Mitochondrial import receptor subunit TOM22 homolog (tomm-22), Caenorhabditis elegans

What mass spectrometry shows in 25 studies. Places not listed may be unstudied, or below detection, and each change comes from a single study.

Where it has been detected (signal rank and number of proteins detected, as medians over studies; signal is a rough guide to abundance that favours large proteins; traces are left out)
larva — no. 740 of 3300 (1 study)
young adult — no. 1100 of 5200 (2 studies, 820 to 1400)
whole body — no. 1100 of 5200 (6 studies, 520 to 1600)
gonad — no. 790 of 2500 (1 study)
L4 larva — no. 1100 of 3800 (2 studies, 900 to 1300)
whole worm — no. 670 of 1400 (1 study)
dauer larva — no. 1000 of 3100 (1 study)
whole organism — no. 1300 of 4500 (5 studies, 620 to 1400)
intestine — no. 1000 of 2100 (1 study)
whole animal — no. 1500 of 4700 (4 studies, 19 to 1800)
adult worm — no. 1100 of 2100 (1 study)
gravid adult — no. 2000 of 3400 (1 study)

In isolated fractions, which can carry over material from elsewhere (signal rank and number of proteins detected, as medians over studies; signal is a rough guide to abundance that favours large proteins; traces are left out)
whole animal, polysomes — no. 490 of 2900 (1 study)
L4 larva, mitochondria — no. 1000 of 5900 (1 study)
whole animal, insoluble fraction — no. 1100 of 3900 (1 study)

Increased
mobility class C vs mobility class B [single whole aged Caenorhabditis elegans worms]: 2.2-fold (n=10)

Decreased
adult day 10 vs adult day 5 [single whole adult Caenorhabditis elegans worms]: 1.7-fold (n=10)
day 6 vs day 0, wild type [insoluble protein aggregates from Caenorhabditis elegans]: 1.8-fold (n=3)
adult day 12 vs adult day 2, both control RNAi [whole adult Caenorhabditis elegans worms fed E. coli HT115]: 1.6-fold (n=5)

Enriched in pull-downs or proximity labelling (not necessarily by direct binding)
GCN-1 pull-down vs N2 control [GFP-Trap pull-downs from Caenorhabditis elegans]: 2.3-fold (n=3)
ENDU-2::EGFP pull-down vs control pull-down [anti-GFP immunoprecipitates from Caenorhabditis elegans animals]: quantified only in ENDU-2 IP (n=2)